Apoptosis-inducing factor, mitochondria-associated 1 (aifm1), Xenopus tropicalis

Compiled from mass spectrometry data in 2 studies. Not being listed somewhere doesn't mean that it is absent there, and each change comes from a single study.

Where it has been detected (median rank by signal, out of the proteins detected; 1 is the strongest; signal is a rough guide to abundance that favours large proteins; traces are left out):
embryo — rank 220 of 1900 (1 study)
back skin — rank 730 of 2100 (1 study)
toe tip — rank 760 of 2300 (1 study)
toe tip with claw — rank 860 of 2100 (1 study)